## SAOUHSC_01613 (2-oxoisovalerate dehydrogenase subunit alpha), Staphylococcus aureus

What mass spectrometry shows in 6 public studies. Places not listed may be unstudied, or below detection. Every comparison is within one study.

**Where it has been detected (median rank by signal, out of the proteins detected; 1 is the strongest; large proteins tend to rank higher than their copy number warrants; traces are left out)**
• cultured cells; #580 of 1500 (5 studies, 440 to 750)

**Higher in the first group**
• monensin-resistant mutant 3 vs susceptible parent strain — Staphylococcus aureus USA300 JE2 strains grown in Mueller-Hinton broth — 1.3× (n=2)
• monensin-resistant mutant 4 vs susceptible parent strain — Staphylococcus aureus USA300 JE2 strains grown in Mueller-Hinton broth — 1.4× (n=2)